# RCC1 (Regulator of chromosome condensation), Homo sapiens [P18754] (entries 1 to 263 of 1052)

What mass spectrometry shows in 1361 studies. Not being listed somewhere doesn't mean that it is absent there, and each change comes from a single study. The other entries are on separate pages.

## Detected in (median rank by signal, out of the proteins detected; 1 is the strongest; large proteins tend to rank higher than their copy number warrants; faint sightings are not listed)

- NCI-H660 cells — #120 of 9500 (1 study)
- 1321N1 cells — #150 of 11000 (1 study)
- OV231 cells — #140 of 7200 (1 study)
- KYSE-270 cells — #170 of 8300 (1 study)
- SCaBER cells — #180 of 5400 (1 study)
- Flp-In T-REx 293 cells — #240 of 8300 (1 study)
- OV81.2 cells — #240 of 7200 (1 study)
- HEL cells — #220 of 5500 (1 study)
- NCI-H23 cells — #220 of 5400 (2 studies, 200 to 250)
- H441 cells — #280 of 7600 (3 studies, 200 to 320)
- 1411H cells — #170 of 2100 (1 study)
- EGI-1 cells — #280 of 5800 (1 study)
- OVSAHO cells — #270 of 5000 (1 study)
- SU.86.86 cells — #340 of 7900 (1 study)
- Flp-In 293 cells — #360 of 7700 (1 study)
- PEO1 cells — #320 of 6300 (1 study)
- LS180 cells — #430 of 11000 (1 study)
- neural stem cells — #380 of 8400 (2 studies, 360 to 400)
- trophectoderm-like cells — #390 of 8600 (1 study)
- IGROV1 cells — #300 of 5200 (1 study)
- glioma stem cells — #360 of 7000 (3 studies, 350 to 1500)
- H1299 cells — #370 of 7300 (3 studies, 350 to 720)
- acute myeloid leukemia cells — #290 of 4300 (1 study)
- A375R cells — #330 of 5600 (1 study)
- HEK293T cells (Homo sapiens with Severe acute respiratory syndrome coronavirus 2) — #330 of 5200 (1 study)
- Calu-3 cells — #400 of 7400 (2 studies, 230 to 580)
- HEL92.1.7 cells — #360 of 5800 (1 study)
- A431 cells — #370 of 6200 (4 studies, 140 to 760)
- MEG-01 cells — #410 of 7300 (2 studies, 270 to 550)
- VL-17A cells — #380 of 6100 (1 study)
- KURAMOCHI cells — #360 of 5100 (1 study)
- HMy2.C1R cells — #440 of 7700 (1 study)
- SW48 cells — #300 of 3400 (1 study)
- prostate tumor orthograft (Homo sapiens with Mus musculus) — #280 of 3000 (1 study)
- naive pluripotent stem cells — #330 of 4300 (1 study)
- D283 Med cells — #500 of 9600 (1 study)
- HEK293T cells — #360 of 5100 (48 studies, middle half 260 to 540)
- A2780 cells — #410 of 6100 (4 studies, 250 to 460)
- HEK293 Flp-In cells — #480 of 8400 (1 study)
- HAP1 cells — #440 of 7000 (12 studies, middle half 380 to 530)
- T-REx-293 cells — #440 of 7100 (2 studies, 380 to 500)
- ES-2 cells — #390 of 4800 (1 study)
- neural progenitor cells — #420 of 5700 (5 studies, 230 to 1200)
- Expi293F cells — #330 of 3400 (1 study)
- HT-29 cells — #480 of 7100 (6 studies, 280 to 2100)
- gastric tumor tissue — #220 of 1500 (1 study)
- OMM2.3 cells — #330 of 3300 (1 study)
- PLB-985 cells — #450 of 5900 (1 study)
- 1BR3-hTERT cells — #500 of 7400 (1 study)
- RKO cells — #420 of 5200 (9 studies, middle half 220 to 450)
- Patu-T cells — #310 of 2800 (1 study)
- HD-MB03 cells — #390 of 4300 (2 studies, 310 to 470)
- HSC-6 cells — #340 of 3200 (1 study)
- 293T cells (Homo sapiens with Severe acute respiratory syndrome coronavirus 2) — #520 of 7600 (1 study)
- LP-1 cells — #550 of 8100 (1 study)
- MFM223 and MDA-MB-231 cells — #520 of 6900 (1 study)
- 293T cells — #460 of 5400 (2 studies, 410 to 500)
- mammary xenograft tumor (Homo sapiens with Mus musculus) — #570 of 8100 (1 study)
- QBI-293 cells — #530 of 7000 (1 study)
- HEK293 cells — #470 of 5400 (53 studies, middle half 360 to 670)
- NT2 cells — #500 of 6100 (2 studies, 270 to 720)
- medulloblastoma tumor — #590 of 8300 (1 study)
- ventricular zone — #330 of 2600 (1 study)
- embryo — #230 of 1200 (1 study)
- HepG2 cells — #510 of 6000 (20 studies, middle half 440 to 730)
- brain endothelial cells — #610 of 8500 (1 study)
- myospheres — #330 of 2500 (1 study)
- HL-60 cells — #450 of 4600 (6 studies, 180 to 550)
- Huh7 cells — #550 of 7000 (12 studies, middle half 520 to 620)
- A1847 cells — #440 of 4400 (1 study)
- UT-7 cells — #520 of 5900 (1 study)
- Calu-3 cells (Homo sapiens with Severe acute respiratory syndrome coronavirus 2) — #580 of 7400 (4 studies, 310 to 960)
- HCT116 cells — #480 of 5100 (34 studies, middle half 380 to 620)
- H460 cells — #470 of 4800 (2 studies, 400 to 540)
- SK-N-BE(2)-C cells — #470 of 4700 (1 study)
- Huh7 cells (Homo sapiens with Severe acute respiratory syndrome coronavirus 2) — #530 of 5900 (2 studies, 510 to 540)
- Huh7 xenograft tumor (Homo sapiens with Mus musculus) — #460 of 4400 (1 study)
- HMC3 cells — #620 of 8100 (2 studies)
- kidney endothelial cells — #640 of 8500 (1 study)
- A375 cells — #520 of 5800 (15 studies, middle half 410 to 730)
- WPMY-1 cells — #380 of 3100 (1 study)
- K562 cells — #540 of 5900 (24 studies, middle half 440 to 650)
- aortic endothelial cells — #650 of 8600 (1 study)
- HUVEC-CS cells — #540 of 5900 (1 study)
- diffuse intrinsic pontine glioma cells — #360 of 2600 (1 study)
- SK-BR-3 cells — #520 of 5600 (3 studies, 420 to 1500)
- ME-1 cells — #530 of 5800 (1 study)
- pluripotent stem cells — #530 of 5600 (1 study)
- SF188 cells — #370 of 2800 (1 study)
- pancreatic cancer cells — #560 of 6300 (3 studies, 240 to 750)
- SK-OV-3 cells — #440 of 3900 (5 studies, 380 to 900)
- cultured cancer cells — #650 of 8300 (1 study)
- lung endothelial cells — #660 of 8500 (1 study)
- HT-1080 cells — #510 of 5000 (5 studies, 220 to 1200)
- CaOV3 cells — #510 of 5000 (1 study)
- SK-MEL-28 cells — #600 of 7000 (2 studies, 500 to 700)
- CD4+ T cells — #520 of 5200 (4 studies, 200 to 900)
- BLM cells — #640 of 7700 (1 study)
- NIH:OVCAR-3 cells — #510 of 4900 (1 study)
- CCRF-CEM cells — #440 of 3600 (1 study)
- RS4;11 cells — #560 of 5800 (1 study)
- HBLAK cells — #360 of 2400 (1 study)
- 143B cells — #500 of 4500 (1 study)
- OPM-2 cells — #670 of 8100 (1 study)
- gastric cancer cell lines — #640 of 7500 (1 study)
- cancer cell lines — #620 of 6900 (2 studies, 570 to 670)
- Panc 10.05 cells — #550 of 5500 (1 study)
- JHOC-5 cells — #620 of 6900 (2 studies, 400 to 840)
- HPB-ALL cells — #430 of 3200 (1 study)
- HBEC3-KT cells — #510 of 4600 (1 study)
- SK-MEL-147 cells — #670 of 8000 (1 study)
- SD-1 cells — #570 of 5700 (1 study)
- LS174T cells — #520 of 4700 (2 studies, 420 to 610)
- AML blasts — #570 of 5800 (2 studies, 500 to 640)
- MD55A3 cells — #660 of 7700 (1 study)
- vertebra bone marrow — #560 of 5400 (1 study)
- imBMEP-A cells — #450 of 3500 (1 study)
- LN-229 cells — #410 of 2900 (1 study)
- 451Lu cells — #480 of 4000 (1 study)
- RT-112 cells — #390 of 2600 (2 studies, 150 to 630)
- PC-3 and PC-3M cells — #390 of 2600 (1 study)
- SNU-C5 cells (Homo sapiens with Escherichia coli) — #740 of 9100 (1 study)
- OCI-Ly1 cells — #690 of 7900 (1 study)
- RD cells — #680 of 7700 (2 studies, 580 to 780)
- tumor pericytes — #580 of 5600 (1 study)
- SW1463 cells — #720 of 8600 (1 study)
- OCI-AML5 cells — #600 of 5900 (1 study)
- peripheral blood leukemia cells — #580 of 5600 (3 studies, 530 to 710)
- P12-ICHIKAWA cells — #450 of 3300 (1 study)
- PEER cells — #450 of 3400 (1 study)
- KG-1 cells — #610 of 6000 (1 study)
- liver endothelial cells — #720 of 8400 (1 study)
- Capan-2 cells — #380 of 2400 (3 studies, 350 to 490)
- C-28/I2 cells — #480 of 3800 (1 study)
- cultured breast cell line — #660 of 6900 (1 study)
- KARPAS-45 cells — #460 of 3400 (1 study)
- C1R cells — #370 of 2200 (1 study)
- trophoblast stem cells — #570 of 5200 (2 studies, 570 to 580)
- OVCAR-8 cells — #620 of 6000 (3 studies, 460 to 630)
- SK-MEL-2 cells — #640 of 6600 (1 study)
- MOLT-16 cells — #460 of 3400 (1 study)
- SW1990 cells — #670 of 7000 (1 study)
- NALM-6 cells — #720 of 8100 (1 study)
- RD cells (Homo sapiens with Enterovirus A71) — #410 of 2600 (1 study)
- mammary epithelial and breast cancer cell lines — #530 of 4300 (1 study)
- OCI-AML2 cells — #590 of 5200 (2 studies, 480 to 700)
- stem cell-derived islets — #560 of 4700 (1 study)
- BxPC-3 cells — #480 of 3300 (3 studies, 470 to 540)
- gingival epithelial cells — #280 of 1100 (1 study)
- KG-1a cells — #640 of 6000 (1 study)
- MEL202 R625G-DEG cells — #730 of 7900 (1 study)
- EBC-1 cells — #580 of 5000 (2 studies)
- SNU-C5 cells — #740 of 8000 (1 study)
- peripheral blood AML blasts — #620 of 5500 (1 study)
- Burkitt lymphoma tumor — #590 of 4900 (1 study)
- RH36 cells — #550 of 4300 (1 study)
- HPAF-II cells — #440 of 2700 (3 studies, 420 to 640)
- MIA PaCa-2 cells — #600 of 5100 (13 studies, middle half 530 to 760)
- MelJuSo cells — #600 of 5000 (2 studies, 460 to 740)
- UM-UC-3 cells — #540 of 4100 (2 studies, 530 to 560)
- LM2 cells — #730 of 7400 (1 study)
- DKFZ-BT66 cells — #640 of 5700 (1 study)
- MCF7 cells — #550 of 4200 (36 studies, middle half 470 to 920)
- SCC13 cells — #560 of 4400 (1 study)
- Jurkat cells — #660 of 5900 (18 studies, middle half 450 to 820)
- SKM-1 cells — #670 of 6000 (1 study)
- KMS-34 cells — #590 of 4700 (1 study)
- SCC-25 cells — #490 of 3300 (1 study)
- blastocyst — #660 of 5800 (1 study)
- NCI-H1975 cells — #640 of 5500 (2 studies, 550 to 730)
- H1688 cells — #400 of 2200 (1 study)
- Huh7 cells (Homo sapiens with SARS coronavirus) — #700 of 6500 (1 study)
- SW620 cells — #620 of 5000 (6 studies, 330 to 1200)
- LUHMES cells — #600 of 4700 (2 studies, 400 to 790)
- IMR-32 cells — #490 of 3200 (1 study)
- SK-N-BE(2) cells (Homo sapiens with Human alphaherpesvirus 3) — #650 of 5600 (1 study)
- JJN-3 cells — #810 of 8400 (1 study)
- cardiac endothelial cells — #810 of 8400 (1 study)
- Ramos cells — #590 of 4500 (5 studies, 490 to 3000)
- Mono-Mac-6 cells — #680 of 6000 (1 study)
- AML cells — #670 of 5800 (4 studies, 500 to 2700)
- SUP-T1 cells — #460 of 2700 (2 studies, 410 to 510)
- Huh7 cells (Homo sapiens with MERS coronavirus) — #740 of 6900 (1 study)
- choroid plexus organoids — #710 of 6300 (1 study)
- RPMI-8226 cells — #630 of 4900 (3 studies, 590 to 760)
- CuFi-5 cells — #550 of 3700 (1 study)
- N/TERT-1 keratinocytes — #750 of 6900 (1 study)
- 22Rv1 cells — #650 of 5100 (9 studies, middle half 330 to 1000)
- BE(2)-C cells — #670 of 5400 (2 studies, 530 to 820)
- bladder cancer cell lines — #640 of 4900 (1 study)
- blood outgrowth endothelial cells — #840 of 8300 (1 study)
- U937 cells — #670 of 5400 (6 studies, 400 to 720)
- Kasumi-1 cells — #610 of 4500 (3 studies, 520 to 690)
- H1975 cells — #500 of 3000 (1 study)
- colon cancer cells — #720 of 6100 (1 study)
- limbal epithelial stem cells — #590 of 4100 (1 study)
- MDA-MB-435 cells — #420 of 2000 (1 study)
- endothelial colony forming cells — #850 of 8300 (1 study)
- SUM159PT cells — #690 of 5600 (6 studies, 270 to 1900)
- endometrial organoids — #300 of 1100 (1 study)
- induced pluripotent stem cells — #780 of 7000 (20 studies, middle half 640 to 930)
- medulloblastoma — #820 of 7700 (2 studies, 570 to 1100)
- LS1034 cells — #830 of 7900 (1 study)
- DKFZ-BT40 cells — #700 of 5600 (1 study)
- OVCAR-3 cells — #800 of 7300 (3 studies, 320 to 1300)
- mobilized peripheral blood CD34+ cells — #850 of 8300 (1 study)
- EOL-1 cells — #720 of 5900 (1 study)
- ALL-SIL cells — #540 of 3300 (1 study)
- VCaP cells — #750 of 6300 (2 studies, 700 to 790)
- OCI-AML3 cells — #620 of 4300 (3 studies, 500 to 800)
- HepAD38 cells — #630 of 4400 (1 study)
- LPS141 cells — #770 of 6600 (1 study)
- leukemic stem/progenitor cells — #840 of 7800 (1 study)
- hematopoietic stem cells — #560 of 3500 (1 study)
- MM6 cells — #730 of 5900 (1 study)
- MV4-11 cells — #760 of 6300 (6 studies, 540 to 1900)
- low-grade serous ovarian cancer cells — #560 of 3400 (1 study)
- HSB-2 cells — #550 of 3300 (1 study)
- breast tumor — #540 of 3200 (9 studies, middle half 350 to 930)
- maternal-fetal contact region — #340 of 1200 (1 study)
- KM12 cells — #710 of 5500 (2 studies, 200 to 1200)
- DLD-1 cells — #600 of 3800 (9 studies, middle half 320 to 990)
- NUGC cells — #460 of 2200 (1 study)
- glioblastoma stem cells — #530 of 2900 (2 studies, 510 to 540)
- GP2d cells — #770 of 6200 (1 study)
- KM12SM cells — #800 of 6700 (1 study)
- KBM-7 cells — #850 of 7500 (1 study)
- PL-21 cells — #750 of 5700 (1 study)
- SW480 cells — #790 of 6500 (9 studies, middle half 540 to 1000)
- A431/CCKBR cells — #590 of 3500 (1 study)
- proximal tubular epithelial cells — #790 of 6400 (1 study)
- medial ganglionic eminence — #270 of 760 (1 study)
- prostate cancer cells — #670 of 4500 (4 studies, 390 to 840)
- iPSC-derived astrocytes — #820 of 6800 (4 studies, 810 to 1100)
- MDA-MB-468 cells — #740 of 5600 (5 studies, 540 to 1900)
- lateral ganglionic eminence — #280 of 770 (1 study)
- SIG-M5 cells — #770 of 5800 (1 study)
- OECM-1 cells — #820 of 6700 (1 study)
- HEK293A cells — #670 of 4400 (1 study)
- U251 cells — #750 of 5400 (3 studies, 720 to 990)
- AGS cells — #740 of 5300 (3 studies, 270 to 740)
- chronic lymphocytic leukemia cells — #630 of 3800 (3 studies, 430 to 710)
- Huh7 cells (Homo sapiens with Dengue virus) — #440 of 1800 (1 study)
- A673 cells — #790 of 5900 (2 studies, 750 to 830)
- PL45 cells — #510 of 2500 (1 study)
- A549 cells (Homo sapiens with Influenza A virus) — #870 of 7100 (4 studies, 770 to 1600)
- MOLM-13 cells — #720 of 4800 (4 studies, 580 to 740)
- DAOY cells — #800 of 5900 (2 studies, 640 to 950)
- Huh7 cells (Homo sapiens with Zika virus) — #440 of 1800 (1 study)
- NCH82 cells — #530 of 2600 (1 study)
- Panc-1 cells — #760 of 5300 (9 studies, middle half 750 to 780)
- BT12 cells — #500 of 2400 (1 study)
- BPH1 cells — #410 of 1600 (1 study)
- rectal cancer — #660 of 4000 (1 study)
- LM3 cells — #760 of 5300 (1 study)
- iPSC-derived endothelial cells — #870 of 6700 (1 study)
- UPMM3 cells — #600 of 3200 (1 study)
- LNCaP-abl cells — #460 of 1900 (1 study)
- U2OS cells — #740 of 4800 (20 studies, middle half 510 to 910)
- H4 cells — #760 of 5100 (1 study)
- MKN cells — #510 of 2200 (1 study)
- LOUCY cells — #650 of 3600 (1 study)
- hESC-derived organoids — #910 of 7200 (1 study)